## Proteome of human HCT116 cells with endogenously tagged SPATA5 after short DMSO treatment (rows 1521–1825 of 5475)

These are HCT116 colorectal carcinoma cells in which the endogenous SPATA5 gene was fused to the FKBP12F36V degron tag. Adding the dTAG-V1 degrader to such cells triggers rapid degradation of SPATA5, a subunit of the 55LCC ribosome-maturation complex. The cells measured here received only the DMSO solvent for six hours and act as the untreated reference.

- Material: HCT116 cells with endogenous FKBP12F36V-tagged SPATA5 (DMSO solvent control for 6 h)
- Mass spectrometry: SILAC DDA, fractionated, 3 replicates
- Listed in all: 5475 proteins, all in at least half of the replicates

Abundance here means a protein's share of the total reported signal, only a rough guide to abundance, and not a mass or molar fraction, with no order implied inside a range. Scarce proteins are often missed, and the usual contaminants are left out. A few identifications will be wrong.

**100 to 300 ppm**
ABCF2 (ATP-binding cassette sub-family F member 2); ADAMTS7 (A disintegrin and metalloproteinase with thrombospondin motifs 7); ADRM1 (Proteasomal ubiquitin receptor ADRM1); ADSS2 (Adenylosuccinate synthetase isozyme 2); AHCYL1 (S-adenosylhomocysteine hydrolase-like protein 1); AP1G1 (AP-1 complex subunit gamma-1); ATP5PF (ATP synthase peripheral stalk subunit F6, mitochondrial); ATP6V1E1 (V-type proton ATPase subunit E 1); ATXN2 (Ataxin 2); BLVRA (Biliverdin reductase A); CALB2 (Calretinin); CARHSP1 (Calcium-regulated heat-stable protein 1); CCDC6 (Coiled-coil domain-containing protein 6); CD109 (CD109 antigen); CEBPZ (CCAAT/enhancer-binding protein zeta); CLTB (Clathrin light chain B); COPS5 (COP9 signalosome complex subunit 5); CPSF1 (Cleavage and polyadenylation specificity factor subunit 1); CRK (Adapter molecule crk); CRKL (Crk-like protein); CSTF3 (Cleavage stimulation factor subunit 3).
CTPS1 (CTP synthase 1); DAZAP1 (DAZ-associated protein 1); DBT (Lipoamide acyltransferase component of branched-chain alpha-keto acid dehydrogenase complex, mitochondrial); DCAF13 (DDB1- and CUL4-associated factor 13); DDX39A (ATP-dependent RNA helicase DDX39A); DNPEP (Aspartyl aminopeptidase); EIF1AX/EIF1AY (Eukaryotic translation initiation factor 1A, X-chromosomal); EIF2A (Eukaryotic translation initiation factor 2A); EWSR1 (RNA-binding protein EWS); FBXO2 (F-box only protein 2); GGCT (Gamma-glutamylcyclotransferase); GMFB (Glia maturation factor beta); GSPT2 (Eukaryotic peptide chain release factor GTP-binding subunit ERF3B); HACD3 (Very-long-chain (3R)-3-hydroxyacyl-CoA dehydratase 3); HGS (Hepatocyte growth factor-regulated tyrosine kinase substrate); HMGN4 (High mobility group nucleosome-binding domain-containing protein 4); ILVBL (2-hydroxyacyl-CoA lyase 2); LIN7C (Protein lin-7 homolog C); LLGL2 (LLGL scribble cell polarity complex component 2); LLPH (Protein LLP homolog); MACROH2A2 (Core histone macro-H2A.2).
MAP2K1 (Dual specificity mitogen-activated protein kinase kinase 1); MAT2B (Methionine adenosyltransferase 2 subunit beta); MCMBP (Mini-chromosome maintenance complex-binding protein); MLEC (Malectin); MRPL40 (Large ribosomal subunit protein mL40); MTOR (Serine/threonine-protein kinase mTOR); MYO1E (Unconventional myosin-Ie); NCKAP1 (Nck-associated protein 1); NDUFB4 (NADH dehydrogenase [ubiquinone] 1 beta subcomplex subunit 4); NRDC (Nardilysin); NUCB2 (Nucleobindin-2); NUP35 (Nucleoporin NUP35); PLCD3 (1-phosphatidylinositol 4,5-bisphosphate phosphodiesterase delta-3); PLPBP (Pyridoxal phosphate homeostasis protein); POLR1G (DNA-directed RNA polymerase I subunit RPA34); PPP2R2A (Serine/threonine-protein phosphatase 2A 55 kDa regulatory subunit B alpha isoform); PPP6R2 (Serine/threonine-protein phosphatase 6 regulatory subunit 2); PRPS2/PRPS1 (Ribose-phosphate pyrophosphokinase 2); PSMD10 (26S proteasome non-ATPase regulatory subunit 10); PYM1 (Partner of Y14 and mago); RAB1B (Ras-related protein Rab-1B).
RAP2B (Ras-related protein Rap-2b); RCL1 (RNA 3'-terminal phosphate cyclase-like protein); RETSAT (All-trans-retinol 13,14-reductase); RMDN1 (Regulator of microtubule dynamics protein 1); RRAS (Ras-related protein R-Ras); S100A16 (Protein S100-A16); SAR1A (Small COPII coat GTPase SAR1A); SGPL1 (Sphingosine-1-phosphate lyase 1); SH3BGRL3 (SH3 domain-binding glutamic acid-rich-like protein 3); SIN3A (Paired amphipathic helix protein Sin3a); SMARCA4 (SWI/SNF-related matrix-associated actin-dependent regulator of chromatin subfamily A member 4); SMARCC2 (SWI/SNF complex subunit SMARCC2); SNRPC (U1 small nuclear ribonucleoprotein C); SNX5 (Sorting nexin-5); SRSF10 (Serine/arginine-rich splicing factor 10); STK39 (STE20/SPS1-related proline-alanine-rich protein kinase); TERF2 (Telomeric repeat-binding factor 2); TIAL1 (Nucleolysin TIAR); UBXN1 (UBX domain-containing protein 1); UGP2 (UTP--glucose-1-phosphate uridylyltransferase); VRK1 (Serine/threonine-protein kinase VRK1).
WDR55 (WD repeat-containing protein 55); YBEY (Endoribonuclease YbeY); ZMPSTE24 (CAAX prenyl protease 1 homolog); ZNF638 (Zinc finger protein 638).

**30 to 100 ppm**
ABI1 (Abl interactor 1); ACAD9 (Complex I assembly factor ACAD9, mitochondrial); ACTL6A (Actin-like protein 6A); ACTR2 (Actin-related protein 2); ADNP (Activity-dependent neuroprotector homeobox protein); AKR1B1 (Aldo-keto reductase family 1 member B1); ARHGEF7 (Rho guanine nucleotide exchange factor 7); ARID2 (AT-rich interactive domain-containing protein 2); ARL8B (ADP-ribosylation factor-like protein 8B); ASAH1 (Acid ceramidase); ATL2 (Atlastin-2); ATP6V0A1 (V-type proton ATPase 116 kDa subunit a 1); ATP6V1G1 (V-type proton ATPase subunit G 1); ATXN10 (Ataxin-10); BAIAP2L1 (BAR/IMD domain-containing adapter protein 2-like 1); CDA (Cytidine deaminase); CDK12 (Cyclin-dependent kinase 12); CERS2 (Ceramide synthase 2); CHCHD2/CHCHD2P9 (Coiled-coil-helix-coiled-coil-helix domain-containing protein 2); CHTOP (Chromatin target of PRMT1 protein); CIAO2B (Cytosolic iron-sulfur assembly component 2B); CIRBP (Cold-inducible RNA-binding protein); CISD1 (CDGSH iron-sulfur domain-containing protein 1); CMBL (Carboxymethylenebutenolidase homolog).
CNP (2',3'-cyclic-nucleotide 3'-phosphodiesterase); COPS8 (COP9 signalosome complex subunit 8); CPNE1 (Copine-1); CPSF7 (Cleavage and polyadenylation specificity factor subunit 7); CPT2 (Carnitine O-palmitoyltransferase 2, mitochondrial); CRIP1 (Cysteine-rich protein 1); CSRP1 (Cysteine and glycine-rich protein 1); DDX10 (Probable ATP-dependent RNA helicase DDX10); DDX20 (Probable ATP-dependent RNA helicase DDX20); DHCR7 (7-dehydrocholesterol reductase); DHODH (Dihydroorotate dehydrogenase (quinone), mitochondrial); DHRS7 (Dehydrogenase/reductase SDR family member 7); DNAJC9 (DnaJ homolog subfamily C member 9); DNPH1 (5-hydroxymethyl-dUMP N-hydrolase); DOCK7 (Dedicator of cytokinesis protein 7); DPP7 (Dipeptidyl peptidase 2); DPYSL3 (Dihydropyrimidinase-related protein 3); DRG1 (Developmentally-regulated GTP-binding protein 1); EEA1 (Early endosome antigen 1); ELP1 (Elongator complex protein 1); ENAH (Protein enabled homolog); ENSA (Alpha-endosulfine); EPB41L1 (Erythrocyte membrane protein band 4.1 like 1); EXOSC3 (Exosome complex component RRP40).
FAM136A (Protein FAM136A); FAM83H (Protein FAM83H); FIP1L1 (Pre-mRNA 3'-end-processing factor FIP1); FOXK1 (Forkhead box protein K1); GATAD2A (Transcriptional repressor p66-alpha); GFUS (GDP-L-fucose synthase); GNAI2 (Guanine nucleotide-binding protein G(i) subunit alpha-2); GNG5 (Guanine nucleotide-binding protein G(I)/G(S)/G(O) subunit gamma-5); GNS (N-acetylglucosamine-6-sulfatase); GOLGA3 (Golgin subfamily A member 3); GPRC5A (Retinoic acid-induced protein 3); H2AC21 (Histone H2A type 2-B); HBS1L (HBS1-like protein); HECTD1 (E3 ubiquitin-protein ligase HECTD1); HM13 (Signal peptide peptidase); HNRNPH2 (Heterogeneous nuclear ribonucleoprotein H2); IDH3G (Isocitrate dehydrogenase [NAD] subunit gamma, mitochondrial); IMP4 (U3 small nucleolar ribonucleoprotein protein IMP4); JPT2 (Jupiter microtubule associated homolog 2); KGD4 (Alpha-ketoglutarate dehydrogenase component 4); KLC3 (Kinesin light chain 3); LAMP2 (Lysosome-associated membrane glycoprotein 2); LARP4 (La-related protein 4); LARP7 (La-related protein 7).
LBR (Delta(14)-sterol reductase LBR); LPP (Lipoma-preferred partner); LSM1 (U6 snRNA-associated Sm-like protein LSm1); LSM2 (U6 snRNA-associated Sm-like protein LSm2); LSM6 (U6 snRNA-associated Sm-like protein LSm6); LSR (Lipolysis-stimulated lipoprotein receptor); MANF (Mesencephalic astrocyte-derived neurotrophic factor); MAP1B (Microtubule-associated protein 1B); MAP1S (Microtubule-associated protein 1S); MAP7 (Ensconsin); MCAM (Cell surface glycoprotein MUC18); MCTS1 (Malignant T-cell-amplified sequence 1); MCU (Calcium uniporter protein, mitochondrial); MDC1 (Mediator of DNA damage checkpoint protein 1); MEMO1 (Protein MEMO1); MGME1 (Mitochondrial genome maintenance exonuclease 1); MOB1A (MOB kinase activator 1A); MRPL13 (Large ribosomal subunit protein uL13m); MRPL47 (Large ribosomal subunit protein uL29m); MRPL50 (Large ribosomal subunit protein mL50); MRPS18B (Small ribosomal subunit protein mS40); MRPS2 (Small ribosomal subunit protein uS2m); MRPS28 (Small ribosomal subunit protein bS1m); MRPS6 (Small ribosomal subunit protein bS6m).
MSH2 (DNA mismatch repair protein Msh2); MTPN (Myotrophin); MYDGF (Myeloid-derived growth factor); NDRG1 (Protein NDRG1); NDUFA6 (NADH dehydrogenase [ubiquinone] 1 alpha subcomplex subunit 6); NDUFB1 (NADH dehydrogenase [ubiquinone] 1 beta subcomplex subunit 1); NDUFS4 (NADH dehydrogenase [ubiquinone] iron-sulfur protein 4, mitochondrial); NDUFS5 (NADH dehydrogenase [ubiquinone] iron-sulfur protein 5); NDUFS6 (NADH dehydrogenase [ubiquinone] iron-sulfur protein 6, mitochondrial); NDUFS8 (NADH dehydrogenase [ubiquinone] iron-sulfur protein 8, mitochondrial); NEDD8 (Ubiquitin-like protein NEDD8); NFS1 (Cysteine desulfurase); NHP2 (H/ACA ribonucleoprotein complex subunit 2); NOL7 (U3 small nucleolar RNA-associated protein NOL7); NPC2 (NPC intracellular cholesterol transporter 2); NSDHL (Sterol-4-alpha-carboxylate 3-dehydrogenase, decarboxylating); NT5E (5'-nucleotidase); NTMT1 (N-terminal Xaa-Pro-Lys N-methyltransferase 1); NUP214 (Nuclear pore complex protein Nup214); NUP50 (Nuclear pore complex protein Nup50); NXF1 (Nuclear RNA export factor 1); OCIAD2 (OCIA domain-containing protein 2); OGFR (Opioid growth factor receptor); OSBPL8 (Oxysterol-binding protein-related protein 8).
PAF1 (RNA polymerase II-associated factor 1 homolog); PAFAH1B1 (Platelet-activating factor acetylhydrolase IB subunit beta); PDLIM1 (PDZ and LIM domain protein 1); PDXDC1 (Pyridoxal-dependent decarboxylase domain-containing protein 1); PEPD (Xaa-Pro dipeptidase); PFN2 (Profilin); PGP (Glycerol-3-phosphate phosphatase); PI4K2A (Phosphatidylinositol 4-kinase type 2-alpha); PLRG1 (Pleiotropic regulator 1); PMM2 (Phosphomannomutase 2); PNPO (Pyridoxine-5'-phosphate oxidase); PPIL1 (Peptidyl-prolyl cis-trans isomerase-like 1); PPIL3 (Peptidyl-prolyl cis-trans isomerase-like 3); PPME1 (Protein phosphatase methylesterase 1); PPP1R10 (Serine/threonine-protein phosphatase 1 regulatory subunit 10); PPP6R3 (Serine/threonine-protein phosphatase 6 regulatory subunit 3); PRCP (Lysosomal Pro-X carboxypeptidase); PRKAR2A (cAMP-dependent protein kinase type II-alpha regulatory subunit); PTPA (Serine/threonine-protein phosphatase 2A activator); PTPN23 (Tyrosine-protein phosphatase non-receptor type 23); PXN (Paxillin); RAB2A (Ras-related protein Rab-2A); RAE1 (mRNA export factor RAE1); RALB (Ras-related protein Ral-B).
RBBP7 (Histone-binding protein RBBP7); RBM10 (RNA-binding protein 10); RBM26 (RNA-binding protein 26); REEP6 (Receptor expression-enhancing protein 6); REPS1 (RalBP1-associated Eps domain-containing protein 1); RNF20 (E3 ubiquitin-protein ligase BRE1A); RNPS1 (RNA-binding protein with serine-rich domain 1); RPA2 (Replication protein A 32 kDa subunit); RPF1 (Ribosome production factor 1); RPS6KA1 (Ribosomal protein S6 kinase alpha-1); RRM1 (Ribonucleoside-diphosphate reductase large subunit); RRM2 (Ribonucleoside-diphosphate reductase subunit M2); RRP15 (RRP15-like protein); RRP7A (Ribosomal RNA-processing protein 7 homolog A); RTN3 (Reticulon-3); RTTN (Rotatin); SBDS (Ribosome maturation protein SBDS); SDAD1 (Protein SDA1 homolog); SDF2L1 (Stromal cell-derived factor 2-like protein 1); SDSL (Serine dehydratase-like); SEC13 (Protein SEC13 homolog); SEC23B (Protein transport protein Sec23B); SEC24B (Protein transport protein Sec24B); SERPINB9 (Serpin B9).
SF3B5 (Splicing factor 3B subunit 5); SF3B6 (Splicing factor 3B subunit 6); SH3KBP1 (SH3 domain-containing kinase-binding protein 1); SKIC8 (Superkiller complex protein 8); SMNDC1 (Survival of motor neuron-related-splicing factor 30); SNAP29 (Synaptosomal-associated protein 29); SNX1 (Sorting nexin-1); SNX6 (Sorting nexin-6); STRN3 (Striatin-3); STUB1 (E3 ubiquitin-protein ligase CHIP); STX7 (Syntaxin-7); SUPT6H (Transcription elongation factor SPT6); SUPV3L1 (ATP-dependent RNA helicase SUPV3L1, mitochondrial); SURF6 (Surfeit locus protein 6); SWAP70 (Switch-associated protein 70); TACSTD2 (Tumor-associated calcium signal transducer 2); TARDBP (TAR DNA-binding protein 43); TBCB (Tubulin-folding cofactor B); TCF25 (Ribosome quality control complex subunit TCF25); TERF2IP (Telomeric repeat-binding factor 2-interacting protein 1); TEX10 (Testis-expressed protein 10); THOC2 (THO complex subunit 2); THUMPD1 (THUMP domain-containing protein 1); TIGAR (Fructose-2,6-bisphosphatase TIGAR).
TKFC (Triokinase/FMN cyclase); TM9SF2 (Transmembrane 9 superfamily member 2); TMA7/TMA7B (Translation machinery-associated protein 7); TOMM22 (Mitochondrial import receptor subunit TOM22 homolog); TOMM5 (Mitochondrial import receptor subunit TOM5 homolog); TP53BP1 (TP53-binding protein 1); TPD52 (Tumor protein D52); TPP1 (Tripeptidyl-peptidase 1); TRIP6 (Thyroid receptor-interacting protein 6); UACA (Uveal autoantigen with coiled-coil domains and ankyrin repeats); UBE2O ((E3-independent) E2 ubiquitin-conjugating enzyme); UBL4A (Ubiquitin-like protein 4A); UBQLN4 (Ubiquilin-4); UROD (Uroporphyrinogen decarboxylase); UTP20 (Small subunit processome component 20 homolog); UTP25 (U3 small nucleolar RNA-associated protein 25 homolog); VPS28 (Vacuolar protein sorting-associated protein 28 homolog); VWA8 (von Willebrand factor A domain-containing protein 8); WDR18 (WD repeat-containing protein 18); WDR44 (WD repeat-containing protein 44); WDR74 (WD repeat-containing protein 74); WDR77 (Methylosome protein WDR77); XPNPEP3 (Xaa-Pro aminopeptidase 3); ZC3H11A (Zinc finger CCCH domain-containing protein 11A).
ZFR (Zinc finger RNA-binding protein).